## ylbL (Uncharacterized protein YlbL), Bacillus subtilis [O34470]

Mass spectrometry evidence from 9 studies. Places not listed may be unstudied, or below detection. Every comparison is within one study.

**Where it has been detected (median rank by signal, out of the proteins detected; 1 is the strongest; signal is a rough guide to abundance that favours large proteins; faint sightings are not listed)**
- spores: no. 670 of 1300 (1 study)
- cultured cells: no. 930 of 1700 (6 studies, 700 to 1200)
- pellicle biofilm: no. 1400 of 2500 (1 study)

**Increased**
- 1 mM diamide for 1 h vs untreated control, in cytosolic proteins of Bacillus subtilis 168 trp+ grown in Belitsky minimal medium: quantified only in diamide (n=3)
- ymcA deletion vs wild type, late exponential phase, in Bacillus subtilis 168 cells grown in LB: 1.5× (n=4)